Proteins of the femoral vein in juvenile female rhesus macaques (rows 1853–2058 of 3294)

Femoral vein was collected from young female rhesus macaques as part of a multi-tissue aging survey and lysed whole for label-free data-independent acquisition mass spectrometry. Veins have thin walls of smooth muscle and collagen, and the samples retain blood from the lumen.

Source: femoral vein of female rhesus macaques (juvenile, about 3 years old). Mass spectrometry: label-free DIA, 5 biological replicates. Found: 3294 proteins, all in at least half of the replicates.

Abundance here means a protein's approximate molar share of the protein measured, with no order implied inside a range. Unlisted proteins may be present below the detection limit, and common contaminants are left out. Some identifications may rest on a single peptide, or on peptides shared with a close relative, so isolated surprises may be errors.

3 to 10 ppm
Gene or accession,Description
A0A0H4LJP5,Immunglobulin light chain variable region
A0A1D5Q043,
A0A1D5Q145,
A0A1D5Q2L0,
A0A1D5Q6B6,Large ribosomal subunit protein eL24
A0A1D5Q6X8,
A0A1D5Q7F7,
A0A1D5Q933,
A0A1D5QBM9,
A0A1D5QBP0,
A0A1D5QEX4,
A0A1D5QNW7,
A0A1D5QNX0,Small ribosomal subunit protein eS17
A0A1D5QQR3,
A0A1D5R044,
A0A1D5R3L5,
A0A1D5R436,
A0A1D5R5X7,
A0A1D5R7G8,
A0A1D5RAM7,
A0A1D5RD58,
A0A1D5RJ46,
A0A1D5RKV9,
A0A1D5RL49,
A0A1D5RL55,
A0A1I7Q468,
ABHD10,"Palmitoyl-protein thioesterase ABHD10, mitochondrial"
ACAD11,Acyl-CoA dehydrogenase family member 11
ACAP2,"Arf-GAP with coiled-coil, ANK repeat and PH domain-containing protein"
ACAT2,Acetyl-CoA acetyltransferase 2
ACOT7,palmitoyl-CoA hydrolase
ADISSP,Adipose-secreted signaling protein
ADSSL1,Adenylosuccinate synthetase isozyme 1
AGRN,Agrin
AIMP2,Aminoacyl tRNA synthase complex-interacting multifunctional protein 2
APEX1,DNA repair nuclease/redox regulator APEX1
APIP,Methylthioribulose-1-phosphate dehydratase
APOOL,MICOS complex subunit
ARF6,ADP-ribosylation factor 6
ARSB,Arylsulfatase B
ATE1,Arginyl-tRNA--protein transferase 1
B3GLCT,"Beta-1,3-glucosyltransferase"
BOLA2,BolA-like protein 2
C1R,Complement C1r subcomponent
C4B,Complement C4-B preproprotein
C4BPB,Complement component 4 binding protein beta
CAB39,Calcium-binding protein 39
CARM1,Histone-arginine methyltransferase CARM1
CCDC6,Coiled-coil domain containing 6
CD177,CD177 molecule
CD38,ADP-ribosyl cyclase/cyclic ADP-ribose hydrolase 1
CNRIP1,CB1 cannabinoid receptor-interacting protein 1
COPS6,COP9 signalosome complex subunit 6
COPS8,COP9 signalosome complex subunit 8
COQ3,"Ubiquinone biosynthesis O-methyltransferase, mitochondrial"
CPT1A,"Carnitine O-palmitoyltransferase 1, liver isoform"
CSDE1,Cold shock domain-containing protein E1
CTNND1,Catenin delta 1
DECR2,"Nucleoside diphosphate kinase, mitochondrial"
DHRS7,Dehydrogenase/reductase SDR family member 7
DNAJA1,DnaJ homolog subfamily A member 1
DNPEP,Aspartyl aminopeptidase
DPY19L1,Dpy-19 like C-mannosyltransferase 1
DRG1,Developmentally-regulated GTP-binding protein 1
DTD1,D-aminoacyl-tRNA deacylase
DTYMK,Thymidylate kinase
DYNLT3,Dynein light chain Tctex-type 3
EEA1,Early endosome antigen 1
EGK_02492,Eukaryotic translation initiation factor 2 subunit 2
EGK_02625,Mitochondrial antiviral-signaling protein
EGK_03108,NADH dehydrogenase [ubiquinone] 1 alpha subcomplex subunit 6
EGK_03771,SAP domain-containing ribonucleoprotein
EGK_04259,Cytochrome c oxidase subunit
EGK_07118,Thymocyte nuclear protein 1
EGK_07170,F-box domain-containing protein
EGK_09938,Endophilin-A2
EGK_12173,Dynein light intermediate chain
EGK_13993,Immediate early response 3-interacting protein 1
EGK_19289,Thyroglobulin
EGK_19726,"SEC24 homolog C, COPII coat complex component"
EGK_21338,Ig-like domain-containing protein
EIF3A,Eukaryotic translation initiation factor 3 subunit A
EIF3D,Eukaryotic translation initiation factor 3 subunit D
EIF3I,Eukaryotic translation initiation factor 3 subunit I
ERO1A,ERO1-like protein alpha
F6S2N2,
F6S3E9,
F6S703,
F6TM49,
F6WNP1,
F6XY31,
F6YNU9,
F6Z6Q9,
F6ZZM5,
F7BA50,
F7CYX8,
F7D9J7,
F7G4E9,
F7H864,
F7HET5,
F7HHF9,26S proteasome regulatory subunit 4
F7HIK9,
F7HTX7,
FARSB,Phenylalanine--tRNA ligase beta subunit
G7NGU1,
GBE1,"1,4-alpha-glucan-branching enzyme"
GLRX5,"Glutaredoxin-related protein 5, mitochondrial"
GMPPA,Mannose-1-phosphate guanylyltransferase regulatory subunit alpha
GNAI3,G protein subunit alpha i3
GNPDA1,Glucosamine-6-phosphate isomerase
GPD2,Glycerol-3-phosphate dehydrogenase
GPS1,COP9 signalosome complex subunit 1
GUCY1A2,Guanylate cyclase soluble subunit alpha-2
HDGF,Heparin binding growth factor
HDGFL3,HDGF like 3
HERC4,Probable E3 ubiquitin-protein ligase HERC4
HNRNPA0,Heterogeneous nuclear ribonucleoprotein A0
HSP90AA1,Heat shock protein HSP 90-alpha isoform 2
IGF2,Insulin-like growth factor 2
IGFBP7,Insulin-like growth factor-binding protein 7
INF2,Inverted formin-2
ITPR1,"Inositol 1,4,5-trisphosphate receptor"
KIAA1671,KIAA1671
KIF1C,Kinesin family member 1C
KPNA6,Importin subunit alpha
LMAN1,"Lectin, mannose binding 1"
LOC700393,"Actin, cytoplasmic 1"
LOC702046,Serpin B6
LOXL1,protein-lysine 6-oxidase
LRBA,Lipopolysaccharide-responsive and beige-like anchor protein
LRRC59,Leucine-rich repeat-containing protein 59
M6PR,Cation-dependent mannose-6-phosphate receptor
MARS1,"Methionine--tRNA ligase, cytoplasmic"
MMUT,"Methylmalonyl-CoA mutase, mitochondrial"
MRC2,C-type mannose receptor 2
MYL11,Myosin light chain 11
NAAA,N-acylethanolamine-hydrolyzing acid amidase
NAXD,ATP-dependent (S)-NAD(P)H-hydrate dehydratase
NBEAL2,Neurobeachin-like protein 2
NENF,Neudesin
NHERF1,Na(+)/H(+) exchange regulatory cofactor NHE-RF1
NIT1,Deaminated glutathione amidase
NPLOC4,Nuclear protein localization protein 4 homolog
NT5C2,Cytosolic purine 5'-nucleotidase
NTPCR,Cancer-related nucleoside-triphosphatase
NUBP1,Cytosolic Fe-S cluster assembly factor NUBP1
OSBP,Oxysterol-binding protein
OSGEP,N(6)-L-threonylcarbamoyladenine synthase
PCCA,"Propionyl-CoA carboxylase alpha chain, mitochondrial"
PCCB,"Propionyl-CoA carboxylase beta chain, mitochondrial"
PDIA5,Protein disulfide-isomerase A5
PECR,Peroxisomal trans-2-enoyl-CoA reductase
PFDN2,Prefoldin subunit 2
PFDN5,Prefoldin subunit 5
PICALM,Phosphatidylinositol-binding clathrin assembly protein
POR,NADPH--cytochrome P450 reductase
PPFIBP1,PPFIA binding protein 1
PPP2R2A,Serine/threonine-protein phosphatase 2A 55 kDa regulatory subunit B
PRKCA,Protein kinase C
PRPSAP1,Phosphoribosyl pyrophosphate synthase-associated protein 1
PSMB3,Proteasome subunit beta
PSMD1,26S proteasome non-ATPase regulatory subunit 1
PSMD10,26S proteasome non-ATPase regulatory subunit 10
RAB22A,"RAB22A, member RAS onco family"
RAB32,Ras-related protein Rab
RAB35,Ras-related protein Rab-35
RALY,RALY heteroous nuclear ribonucleoprotein
RANBP2,E3 SUMO-protein ligase RanBP2
RBPMS,"RNA binding protein, mRNA processing factor"
RCC1,Regulator of chromosome condensation
RDH11,NADP-retinol dehydrogenase
RDH5,Retinol dehydrogenase 5
RECQL,ATP-dependent DNA helicase
RIC8A,Synembryn
RNASE4,Ribonuclease 4
RTN1,Reticulon
SCARA5,Scavenger receptor class A member 5
SCO1,"Protein SCO1 homolog, mitochondrial"
SGTA,Small glutamine-rich tetratricopeptide repeat-containing protein alpha
SLC25A10,Mitochondrial dicarboxylate carrier
SLC25A13,"Electrogenic aspartate/glutamate antiporter SLC25A13, mitochondrial"
SMOC1,SPARC related modular calcium binding 1
SORT1,Sortilin
SPARC,SPARC
SPARCL1,SPARC-like protein 1
STXBP3,Syntaxin-binding protein 3
TBCD,Tubulin-specific chaperone D
TBCEL,Tubulin-specific chaperone cofactor E-like protein
TBXAS1,Thromboxane-A synthase
TIMMDC1,"Complex I assembly factor TIMMDC1, mitochondrial"
TIMP1,Metalloproteinase inhibitor 1
TJP2,Tight junction protein 2
TM9SF2,Transmembrane 9 superfamily member
TMED9,Transmembrane emp24 domain-containing protein 9
TMEM167A,Protein kish
TMEM245,Transmembrane protein 245
TMX3,Protein disulfide-isomerase TMX3
TOLLIP,Toll-interacting protein
TP53I3,Quinone oxidoreductase PIG3 isoform 1
TRAPPC3,Trafficking protein particle complex subunit
TRIOBP,TRIO and F-actin binding protein
TSN,Translin
UFL1,E3 UFM1-protein ligase 1
USP9X,ubiquitinyl hydrolase 1
VAC14,Protein VAC14 homolog
YBX3,Y-box binding protein 3